Equus caballus Alpha-crystallin B chain (CRYAB)

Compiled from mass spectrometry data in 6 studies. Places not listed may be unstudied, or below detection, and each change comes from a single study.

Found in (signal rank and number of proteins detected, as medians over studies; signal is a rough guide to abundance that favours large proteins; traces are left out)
left atrium	rank 11 of 3100 (3 studies, 6 to 45)
right atrium	rank 20 of 3900 (2 studies, 6 to 33)
left ventricle	rank 29 of 3600 (2 studies, 6 to 52)
right ventricle	rank 42 of 4600 (1 study)
superficial digital flexor tendon	rank 160 of 4600 (1 study)
deep digital flexor tendon	rank 210 of 3900 (1 study)
common digital extensor tendon	rank 380 of 3800 (1 study)
articular cartilage	rank 950 of 3000 (1 study)
myofibroblasts	rank 1700 of 3200 (1 study)

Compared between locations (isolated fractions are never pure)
deep digital flexor tendon vs common digital extensor tendon — Equus caballus — 1.9× higher (n=19)
superficial digital flexor tendon vs common digital extensor tendon — Equus caballus — 2.4× higher (n=19)